**Ovis aries JEQ12_009084 (Phosphoserine aminotransferase)**

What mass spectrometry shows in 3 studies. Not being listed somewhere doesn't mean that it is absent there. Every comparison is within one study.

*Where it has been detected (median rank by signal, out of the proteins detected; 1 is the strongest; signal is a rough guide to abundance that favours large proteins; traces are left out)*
- liver  rank 220 of 4800 (1 study)
- lymphatic muscle cells  rank 220 of 770 (1 study)

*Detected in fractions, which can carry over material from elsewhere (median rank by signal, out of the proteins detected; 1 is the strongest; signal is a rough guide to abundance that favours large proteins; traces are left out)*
- amniotic epithelial cells, culture medium  rank 380 of 2400 (1 study)
- amniotic epithelial cells, microvesicle-depleted culture medium  rank 560 of 2100 (1 study)